== Formin-like protein 6 (FH6) in Arabidopsis thaliana [Q9FJX6] ==

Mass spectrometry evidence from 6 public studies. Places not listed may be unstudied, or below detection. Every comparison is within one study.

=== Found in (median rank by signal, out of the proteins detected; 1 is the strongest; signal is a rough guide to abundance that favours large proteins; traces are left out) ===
- root | rank 3200 of 7800 (2 studies, 1300 to 5200)
- whole plant | rank 4800 of 10000 (1 study)

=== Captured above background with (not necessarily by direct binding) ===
- TurboID-YFP-LTI6b pull-down vs no-bait background control, in Col-0, in streptavidin pull-downs from 5-day-old Arabidopsis thaliana whole seedlings: quantified only in Col-0 LTI6b bait (n=3)
- TurboID-YFP-LTI6b pull-down vs untagged Col-0 background, in streptavidin pull-downs from biotin-treated Col-0 seedlings expressing TurboID-YFP-LTI6b vs streptavidin pull-downs from biotin-treated Col-0 seedlings without TurboID construct: quantified only in LTI6b in Col-0 (n=3)
- TurboID-YFP-LTI6b pull-down vs untagged rhm1-1 background, in streptavidin pull-downs from biotin-treated rhm1-1 mutant seedlings expressing TurboID-YFP-LTI6b vs streptavidin pull-downs from biotin-treated rhm1-1 mutant seedlings without TurboID construct: quantified only in LTI6b in rhm1-1 (n=3)
- TurboID-ROP6 pull-down vs TurboID-YFP alone, both mock-treated, in streptavidin pull-downs from 7-day-old Arabidopsis thaliana seedlings expressing TurboID-Venus-ROP6 vs streptavidin pull-downs from 7-day-old Arabidopsis thaliana seedlings expressing TurboID-YFP: quantified only in ROP6 mock (n=3)
- NRL5-miniTurbo pull-down vs promoter-only YFP-miniTurbo, both on control plates, in miniTurbo proximity-labelling pull-downs from Arabidopsis thaliana seedlings: 8.4x (n=6)
- NRL5-miniTurbo pull-down vs promoter-only YFP-miniTurbo, both under low water potential, in miniTurbo proximity-labelling pull-downs from Arabidopsis thaliana seedlings: 5.3x (n=4)
- NRL5 P335L-miniTurbo pull-down vs promoter-only YFP-miniTurbo, both on control plates, in miniTurbo proximity-labelling pull-downs from Arabidopsis thaliana seedlings: 6.6x (n=6)